## Cytochrome c6, chloroplastic (PETJ) in Arabidopsis thaliana

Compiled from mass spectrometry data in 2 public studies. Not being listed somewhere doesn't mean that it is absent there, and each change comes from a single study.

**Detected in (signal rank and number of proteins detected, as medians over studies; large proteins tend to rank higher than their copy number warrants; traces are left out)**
* whole plant: no. 4600 of 8500 (2 studies, 2900 to 6300)

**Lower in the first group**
* nitrogen starvation vs control with nitrogen — Arabidopsis thaliana Col-0 plants — 3.9x (n=4)
* nitrogen starvation vs control with nitrogen, in atg8 nine-gene mutant — Arabidopsis thaliana plants — 1.6x (n=4)